# Protein content of adult mouse liver cryosections (total input lysate) (rows 1–259 of 5711)

Livers from adult male C57BL/6J mice, fasted for two hours before sacrifice, were flash-frozen, cryosectioned at 30 µm, UV-irradiated at 254 nm and lysed in denaturing buffer. This input lysate was taken before poly(A) RNA interactome capture and reflects the total liver proteome. Each sample pooled two mice, and proteins were quantified by TMT10 labelling.

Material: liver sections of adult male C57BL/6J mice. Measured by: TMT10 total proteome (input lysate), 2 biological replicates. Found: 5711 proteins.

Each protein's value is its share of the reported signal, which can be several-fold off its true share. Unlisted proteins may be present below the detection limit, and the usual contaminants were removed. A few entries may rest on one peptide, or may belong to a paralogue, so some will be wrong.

| Rank | Gene name | Name | Amount (%) |
| --- | --- | --- | --- |
| 1 | Cps1 | Carbamoyl-phosphate synthase [ammonia], mitochondrial | 2.2 |
| 2 | Rrbp1 | Ribosome-binding protein 1 | 1.2 |
| 3 | Fasn | Fatty acid synthase | 0.6 |
| 4 | Pygl | Glycogen phosphorylase, liver form | 0.53 |
| 5 | Atp5a1 | ATP synthase subunit alpha | 0.49 |
| 6 | Aldh1l1 | Cytosolic 10-formyltetrahydrofolate dehydrogenase | 0.46 |
| 7 | Uox | Uricase | 0.45 |
| 8 | Fabp1 | Fatty acid-binding protein, liver | 0.42 |
| 9 | Acaa2 | 3-ketoacyl-CoA thiolase, mitochondrial | 0.4 |
| 10 | Hspa5 | Endoplasmic reticulum chaperone BiP | 0.38 |
| 11 | Acsl1 | Long-chain-fatty-acid--CoA ligase 1 | 0.38 |
| 12 | Ass1 | Argininosuccinate synthase | 0.38 |
| 13 | Bhmt | Betaine--homocysteine S-methyltransferase 1 | 0.37 |
| 14 | P4hb | Protein disulfide-isomerase | 0.37 |
| 15 | Hmgcs2 | Hydroxymethylglutaryl-CoA synthase, mitochondrial | 0.36 |
| 16 | Hadha | Trifunctional enzyme subunit alpha, mitochondrial | 0.34 |
| 17 | Hsp90b1 | Endoplasmin | 0.34 |
| 18 | Ahcy | Adenosylhomocysteinase | 0.33 |
| 19 | Pdia4 | Protein disulfide-isomerase A4 | 0.32 |
| 20 | Alb | Albumin | 0.32 |
| 21 | Myh9 | Myosin-9 | 0.31 |
| 22 | Mttp | Microsomal triglyceride transfer protein large subunit | 0.31 |
| 23 | Asl | Argininosuccinate lyase | 0.3 |
| 24 | Pcx | Pyruvate carboxylase | 0.29 |
| 25 | Glud1 | Glutamate dehydrogenase 1, mitochondrial | 0.28 |
| 26 | Rgn | Regucalcin | 0.27 |
| 27 | Cat | Catalase | 0.27 |
| 28 | Hspd1 | 60 kDa heat shock protein, mitochondrial | 0.26 |
| 29 | Hspa8 | Heat shock cognate 71 kDa protein | 0.25 |
| 30 | Scp2 | Sterol carrier protein 2 | 0.24 |
| 31 | Mdh1 | Malate dehydrogenase, cytoplasmic | 0.24 |
| 32 | Aco2 | Aconitate hydratase, mitochondrial | 0.24 |
| 33 | Acly | ATP-citrate synthase | 0.23 |
| 34 | Atp5f1b | ATP synthase F(1) complex catalytic subunit beta, mitochondrial | 0.23 |
| 35 | Sardh | Sarcosine dehydrogenase | 0.23 |
| 36 | Got2 | Aspartate aminotransferase, mitochondrial | 0.23 |
| 37 | Eef2 | Elongation factor 2 | 0.23 |
| 38 | Idh2 | Isocitrate dehydrogenase [NADP], mitochondrial | 0.22 |
| 39 | Sord | Sorbitol dehydrogenase | 0.22 |
| 40 | Arg1 | Arginase-1 | 0.22 |
| 41 | Hspa9 | Stress-70 protein, mitochondrial | 0.21 |
| 42 | Adh1 | Alcohol dehydrogenase 1 | 0.21 |
| 43 | Fmo5 | Flavin-containing monooxygenase 5 | 0.21 |
| 44 | Aldob | Fructose-bisphosphate aldolase | 0.21 |
| 45 | Etfa | Electron transfer flavoprotein subunit alpha, mitochondrial | 0.21 |
| 46 | Dync1h1 | Cytoplasmic dynein 1 heavy chain 1 | 0.21 |
| 47 | C3 | Complement C3 | 0.21 |
| 48 | Hpd | 4-hydroxyphenylpyruvate dioxygenase | 0.21 |
| 49 | Ugp2 | UTP--glucose-1-phosphate uridylyltransferase | 0.2 |
| 50 | Plec | Plectin | 0.2 |
| 51 | Eprs1 | Bifunctional glutamate/proline--tRNA ligase | 0.2 |
| 52 | Acsl5 | Acyl-CoA synthetase long-chain family member 5, isoform CRA_b | 0.2 |
| 53 | Haao | 3-hydroxyanthranilate 3,4-dioxygenase | 0.2 |
| 54 | Pgm1 | Phosphoglucomutase-1 | 0.2 |
| 55 | Sptan1 | Spectrin alpha chain, non-erythrocytic 1 | 0.2 |
| 56 | Ugt2b1 | UDP-glucuronosyltransferase | 0.2 |
| 57 | Aox3 | Aldehyde oxidase 3 | 0.19 |
| 58 | Fh | Fumarate hydratase, mitochondrial | 0.19 |
| 59 | Snd1 | Staphylococcal nuclease domain-containing protein 1 | 0.19 |
| 60 | Idh1 | Isocitrate dehydrogenase [NADP] cytoplasmic | 0.19 |
| 61 | Pklr | Pyruvate kinase | 0.19 |
| 62 | Hdlbp | High density lipoprotein (HDL) binding protein, isoform CRA_d | 0.19 |
| 63 | Iqgap2 | Ras GTPase-activating-like protein IQGAP2 | 0.18 |
| 64 | Agl | Protein Agl | 0.18 |
| 65 | Hsd17b4 | Peroxisomal multifunctional enzyme type 2 | 0.18 |
| 66 | Rpn1 | Dolichyl-diphosphooligosaccharide--protein glycosyltransferase subunit 1 | 0.18 |
| 67 | Canx | Calnexin | 0.17 |
| 68 | Ephx1 | Epoxide hydrolase 1 | 0.17 |
| 69 | Lrp1 | Low density lipoprotein receptor-related protein 1 | 0.17 |
| 70 | Apob | Apolipoprotein B-100 | 0.17 |
| 71 | Acsf2 | Medium-chain acyl-CoA ligase ACSF2, mitochondrial | 0.17 |
| 72 | Krt18 | Keratin, type I cytoskeletal 18 | 0.17 |
| 73 | Mdh2 | Malate dehydrogenase, mitochondrial | 0.17 |
| 74 | Fbp1 | Fructose-1,6-bisphosphatase 1 | 0.17 |
| 75 | Rpl3 | Large ribosomal subunit protein uL3 | 0.16 |
| 76 | Akr1c6 | Estradiol 17 beta-dehydrogenase 5 | 0.16 |
| 77 | Uroc1 | Urocanate hydratase | 0.16 |
| 78 | Mthfd1 | C-1-tetrahydrofolate synthase, cytoplasmic | 0.16 |
| 79 | Tkt | Transketolase | 0.16 |
| 80 | Tkfc | Triokinase/FMN cyclase | 0.16 |
| 81 | H2bc14 | Histone H2B | 0.16 |
| 82 | Krt8 | Keratin, type II cytoskeletal 8 | 0.16 |
| 83 | Abcd3 | ATP-binding cassette sub-family D member 3 | 0.16 |
| 84 | Hal | Histidine ammonia-lyase | 0.16 |
| 85 | Aldh4a1 | Delta-1-pyrroline-5-carboxylate dehydrogenase, mitochondrial | 0.16 |
| 86 | Calr | Calreticulin | 0.16 |
| 87 | Acox1 | Peroxisomal acyl-coenzyme A oxidase 1 | 0.15 |
| 88 | Rpl5 | Large ribosomal subunit protein uL18 | 0.15 |
| 89 | Anxa6 | Annexin | 0.15 |
| 90 | Ppib | Peptidyl-prolyl cis-trans isomerase B | 0.15 |
| 91 | Aldh2 | Aldehyde dehydrogenase, mitochondrial | 0.15 |
| 92 | Acadvl | Very long-chain specific acyl-CoA dehydrogenase, mitochondrial | 0.15 |
| 93 | Etfdh | Electron transfer flavoprotein-ubiquinone oxidoreductase, mitochondrial | 0.14 |
| 94 | Aco1 | Cytoplasmic aconitate hydratase | 0.14 |
| 95 | Cyp2e1 | Cytochrome P450 2E1 | 0.14 |
| 96 | Slc27a2 | Long-chain fatty acid transport protein 2 | 0.14 |
| 97 | Pgk1 | Phosphoglycerate kinase 1 | 0.14 |
| 98 | Khk | Ketohexokinase | 0.14 |
| 99 | Pzp | Pregnancy zone protein | 0.14 |
| 100 | Cyp2f2 | Cytochrome P450 2F2 | 0.14 |
| 101 | Flnb | Filamin-B | 0.14 |
| 102 | Dbt | Lipoamide acyltransferase component of branched-chain alpha-keto acid dehydrogenase complex, mitochondrial | 0.14 |
| 103 | Eef1a1 | Elongation factor 1-alpha 1 | 0.14 |
| 104 | Hadhb | Trifunctional enzyme subunit beta, mitochondrial | 0.13 |
| 105 | Aldh7a1 | Alpha-aminoadipic semialdehyde dehydrogenase | 0.13 |
| 106 | Lap3 | Cytosol aminopeptidase | 0.13 |
| 107 | Gstm1 | Glutathione S-transferase Mu 1 | 0.13 |
| 108 | Ca3 | Carbonic anhydrase 3 | 0.13 |
| 109 | Acadl | Long-chain-specific acyl-CoA dehydrogenase, mitochondrial | 0.13 |
| 110 | Tln1 | Talin-1 | 0.13 |
| 111 | Atp5c1 | ATP synthase subunit gamma | 0.13 |
| 112 | Echs1 | Enoyl-CoA hydratase, mitochondrial | 0.13 |
| 113 | Aldh6a1 | Methylmalonate-semialdehyde/malonate-semialdehyde dehydrogenase [acylating], mitochondrial | 0.13 |
| 114 | Dmgdh | Dimethylglycine dehydrogenase, mitochondrial | 0.13 |
| 115 | Hsp90ab1 | Heat shock protein HSP 90-beta | 0.13 |
| 116 | Sptbn1 | Spectrin beta chain, non-erythrocytic 1 | 0.13 |
| 117 | Ces1f | Carboxylesterase 1F | 0.13 |
| 118 | Hnrnpu | Heterogeneous nuclear ribonucleoprotein U | 0.13 |
| 119 | Mat1a | S-adenosylmethionine synthase isoform type-1 | 0.12 |
| 120 | Sucla2 | Succinate--CoA ligase [ADP-forming] subunit beta, mitochondrial | 0.12 |
| 121 | Pdia3 | Protein disulfide-isomerase A3 | 0.12 |
| 122 | Acat1 | Acetyl-CoA acetyltransferase, mitochondrial | 0.12 |
| 123 | Ugt2a3 | UDP-glucuronosyltransferase 2A3 | 0.12 |
| 124 | Prdx1 | Peroxiredoxin-1 | 0.12 |
| 125 | Ugt2b34 | UDP-glucuronosyltransferase | 0.12 |
| 126 | Ckm | Creatine kinase M-type | 0.12 |
| 127 | Tars1 | Threonine--tRNA ligase 1, cytoplasmic | 0.12 |
| 128 | Xdh | Xanthine dehydrogenase/oxidase | 0.12 |
| 129 | Rps6 | Small ribosomal subunit protein eS6 | 0.12 |
| 130 | Rpl8 | Large ribosomal subunit protein uL2 | 0.12 |
| 131 | Eif3a | Eukaryotic translation initiation factor 3 subunit A | 0.12 |
| 132 | Abcb11 | Bile salt export pump | 0.12 |
| 133 | Ncl | Nucleolin | 0.12 |
| 134 | Dsp | Desmoplakin | 0.12 |
| 135 | Pdia6 | Protein disulfide-isomerase A6 | 0.12 |
| 136 | Aass | Alpha-aminoadipic semialdehyde synthase, mitochondrial | 0.12 |
| 137 | Aldh1a1 | Aldehyde dehydrogenase 1A1 | 0.12 |
| 138 | Rdh7 | Retinol dehydrogenase 7 | 0.12 |
| 139 | Suclg2 | Succinate--CoA ligase [GDP-forming] subunit beta, mitochondrial | 0.12 |
| 140 | Acads | Short-chain specific acyl-CoA dehydrogenase, mitochondrial | 0.12 |
| 141 | Sdha | Succinate dehydrogenase [ubiquinone] flavoprotein subunit, mitochondrial | 0.12 |
| 142 | Sec14l2 | SEC14-like protein 2 | 0.12 |
| 143 | Pcca | Propionyl-CoA carboxylase alpha chain, mitochondrial | 0.12 |
| 144 | Adh5 | Alcohol dehydrogenase class-3 | 0.12 |
| 145 | Mb | Myoglobin | 0.12 |
| 146 | Otc | Ornithine transcarbamylase, mitochondrial | 0.12 |
| 147 | Aadac | Arylacetamide deacetylase | 0.11 |
| 148 | Vcp | Transitional endoplasmic reticulum ATPase | 0.11 |
| 149 | Slc27a5 | Long-chain fatty acid transport protein 5 | 0.11 |
| 150 | Gpd1 | Glycerol-3-phosphate dehydrogenase | 0.11 |
| 151 | Hyou1 | Hypoxia up-regulated protein 1 | 0.11 |
| 152 | Slc25a13 | Electrogenic aspartate/glutamate antiporter SLC25A13, mitochondrial | 0.11 |
| 153 | Cyp2a12 | Cytochrome P450 2A12 | 0.11 |
| 154 | Dpyd | Dihydropyrimidine dehydrogenase [NADP(+)] | 0.11 |
| 155 | Rps2 | Small ribosomal subunit protein uS5 | 0.11 |
| 156 | Vcl | Vinculin | 0.11 |
| 157 | Lrpprc | Leucine-rich PPR motif-containing protein, mitochondrial | 0.11 |
| 158 | Eno1 | Alpha-enolase | 0.11 |
| 159 | Vwa8 | von Willebrand factor A domain-containing protein 8 | 0.11 |
| 160 | Etfb | Electron transfer flavoprotein subunit beta | 0.11 |
| 161 | Cyp1a2 | Cytochrome P450 | 0.11 |
| 162 | Comt | Catechol O-methyltransferase | 0.11 |
| 163 | Eif4g1 | Eukaryotic translation initiation factor 4 gamma 1 | 0.11 |
| 164 | Cltc | Clathrin heavy chain | 0.11 |
| 165 | Rpl4 | 60S ribosomal protein L4 | 0.11 |
| 166 | Col6a3 | Protein Col6a3 | 0.11 |
| 167 | Aars1 | Alanine--tRNA ligase, cytoplasmic | 0.11 |
| 168 | Cct8 | T-complex protein 1 subunit theta | 0.11 |
| 169 | Acsm1 | Acyl-coenzyme A synthetase ACSM1, mitochondrial | 0.11 |
| 170 | Hibch | 3-hydroxyisobutyryl-CoA hydrolase, mitochondrial | 0.11 |
| 171 | Cpt2 | Carnitine O-palmitoyltransferase 2, mitochondrial | 0.11 |
| 172 | Actn4 | Alpha-actinin-4 | 0.11 |
| 173 | Amdhd1 | Probable imidazolonepropionase | 0.11 |
| 174 | Acaca | Acetyl-CoA carboxylase 1 | 0.1 |
| 175 | Ephx2 | Bifunctional epoxide hydrolase 2 | 0.1 |
| 176 | Ndufs1 | NADH-ubiquinone oxidoreductase 75 kDa subunit, mitochondrial | 0.1 |
| 177 | Hspg2 | Basement membrane-specific heparan sulfate proteoglycan core protein | 0.1 |
| 178 | Copa | Coatomer subunit alpha | 0.1 |
| 179 | Rpn2 | Dolichyl-diphosphooligosaccharide--protein glycosyltransferase subunit 2 | 0.1 |
| 180 | Ogdh | 2-oxoglutarate dehydrogenase complex component E1 | 0.1 |
| 181 | Hadh | Hydroxyacyl-coenzyme A dehydrogenase, mitochondrial | 0.1 |
| 182 | Fn1 | Fibronectin | 0.1 |
| 183 | Rps4x | Small ribosomal subunit protein eS4 | 0.1 |
| 184 | Fga | Fibrinogen alpha chain | 0.1 |
| 185 | Cyp4v3 | Cytochrome P450 4V2 | 0.099 |
| 186 | Gbe1 | 1,4-alpha-glucan-branching enzyme | 0.099 |
| 187 | Sec14l4 | SEC14-like protein 4 | 0.099 |
| 188 | Ftcd | Formimidoyltransferase-cyclodeaminase | 0.099 |
| 189 | Gnmt | Glycine N-methyltransferase | 0.098 |
| 190 | Gulo | L-gulonolactone oxidase | 0.098 |
| 191 | Rps3a | Small ribosomal subunit protein eS1 | 0.098 |
| 192 | Dars1 | Aspartate--tRNA ligase, cytoplasmic | 0.097 |
| 193 | Pah | Phenylalanine-4-hydroxylase | 0.096 |
| 194 | Dpys | Dihydropyrimidinase | 0.096 |
| 195 | Glul | Glutamine synthetase | 0.096 |
| 196 | Cct5 | T-complex protein 1 subunit epsilon | 0.096 |
| 197 | Eif3c | Eukaryotic translation initiation factor 3 subunit C | 0.096 |
| 198 | Lrrc59 | Leucine-rich repeat-containing protein 59 | 0.095 |
| 199 | Hbbt1 | Beta-globin | 0.095 |
| 200 | Rpl6 | Large ribosomal subunit protein eL6 | 0.095 |
| 201 | Por | NADPH--cytochrome P450 reductase | 0.094 |
| 202 | Anxa5 | Annexin A5 | 0.094 |
| 203 | Hspa4 | Heat shock 70 kDa protein 4 | 0.094 |
| 204 | Ces1d | Carboxylesterase 1D | 0.094 |
| 205 | Macf1 | Microtubule-actin cross-linking factor 1 | 0.094 |
| 206 | Myo1b | Unconventional myosin-Ib | 0.093 |
| 207 | Aifm1 | Apoptosis-inducing factor 1, mitochondrial | 0.093 |
| 208 | Gclc | Glutamate--cysteine ligase catalytic subunit | 0.093 |
| 209 | Ehhadh | Peroxisomal bifunctional enzyme | 0.093 |
| 210 | Hacl1 | 2-hydroxyacyl-CoA lyase 1 | 0.092 |
| 211 | Ldha | L-lactate dehydrogenase | 0.09 |
| 212 | Shmt1 | Serine hydroxymethyltransferase | 0.09 |
| 213 | Ckmt2 | Creatine kinase S-type, mitochondrial | 0.09 |
| 214 | Sptbn2 | Protein Sptbn2 | 0.089 |
| 215 | Arcn1 | Coatomer subunit delta | 0.089 |
| 216 | Uba1 | Ubiquitin-activating enzyme E1, Chr X | 0.089 |
| 217 | Cct2 | T-complex protein 1 subunit beta | 0.088 |
| 218 | Copb1 | Coatomer subunit beta | 0.088 |
| 219 | Uqcrc2 | Cytochrome b-c1 complex subunit 2, mitochondrial | 0.087 |
| 220 | Abcc2 | ATP-binding cassette sub-family C member 2 | 0.087 |
| 221 | Csad | Cysteine sulfinic acid decarboxylase | 0.087 |
| 222 | Rdx | Radixin | 0.087 |
| 223 | Gapdh | Glyceraldehyde-3-phosphate dehydrogenase | 0.086 |
| 224 | Decr1 | 2,4-dienoyl-CoA reductase, mitochondrial | 0.086 |
| 225 | Vars | Valine--tRNA ligase | 0.086 |
| 226 | Lman1 | Protein ERGIC-53 | 0.086 |
| 227 | Adk | Adenosine kinase | 0.086 |
| 228 | Eea1 | Early endosome antigen 1 | 0.086 |
| 229 | Ugdh | UDP-glucose 6-dehydrogenase | 0.085 |
| 230 | Immt | MICOS complex subunit MIC60 | 0.084 |
| 231 | Got1 | Aspartate aminotransferase, cytoplasmic | 0.084 |
| 232 | Snrnp200 | U5 small nuclear ribonucleoprotein 200 kDa helicase | 0.083 |
| 233 | Aldh8a1 | 2-aminomuconic semialdehyde dehydrogenase | 0.083 |
| 234 | E9QAZ2 | Ribosomal protein L15 | 0.083 |
| 235 | Ddb1 | DNA damage-binding protein 1 | 0.082 |
| 236 | Atp2a2 | Calcium-transporting ATPase | 0.082 |
| 237 | Ces2e | Pyrethroid hydrolase Ces2e | 0.081 |
| 238 | Ranbp2 | E3 SUMO-protein ligase RanBP2 | 0.08 |
| 239 | Ide | Insulin-degrading enzyme | 0.08 |
| 240 | Gpt | Alanine aminotransferase 1 | 0.08 |
| 241 | Slco1a1 | Solute carrier organic anion transporter family member | 0.08 |
| 242 | Myh6 | MCG133649, isoform CRA_a | 0.08 |
| 243 | Dhdh | Trans-1,2-dihydrobenzene-1,2-diol dehydrogenase | 0.08 |
| 244 | Atp11c | Phospholipid-transporting ATPase | 0.08 |
| 245 | Copb2 | Coatomer subunit beta' | 0.079 |
| 246 | Uso1 | General vesicular transport factor p115 | 0.079 |
| 247 | Rps3 | Small ribosomal subunit protein uS3 | 0.079 |
| 248 | Cluh | Clustered mitochondria protein homolog | 0.079 |
| 249 | Ppia | Peptidyl-prolyl cis-trans isomerase A | 0.079 |
| 250 | Rpl13a | Large ribosomal subunit protein uL13 | 0.079 |
| 251 | Oplah | 5-oxoprolinase | 0.079 |
| 252 | Atp5f1 | ATP synthase F(0) complex subunit B1, mitochondrial | 0.078 |
| 253 | Slc25a1 | Tricarboxylate transport protein, mitochondrial | 0.078 |
| 254 | Cyp7b1 | Cytochrome P450 7B1 | 0.078 |
| 255 | Farsb | Phenylalanine--tRNA ligase beta subunit | 0.078 |
| 256 | A0A140T8V1 | Protein Fabp3-ps1 | 0.078 |
| 257 | Rps24 | Small ribosomal subunit protein eS24 | 0.078 |
| 258 | Cs | Citrate synthase, mitochondrial | 0.077 |
| 259 | A0A140T8M7 | Protein Rpl23a-ps3 | 0.077 |

Carbamoyl-phosphate synthase 1 heads the list, alongside other urea-cycle enzymes (Ass1, Asl, Arg1) and hepatocyte markers such as uricase, Fabp1, Bhmt and the ketogenic enzyme Hmgcs2. ER chaperones (BiP, endoplasmin, Pdia4, P4hb), Rrbp1 and Mttp are prominent, consistent with the liver's heavy secretory output. Albumin and complement C3 are secreted plasma proteins made by hepatocytes.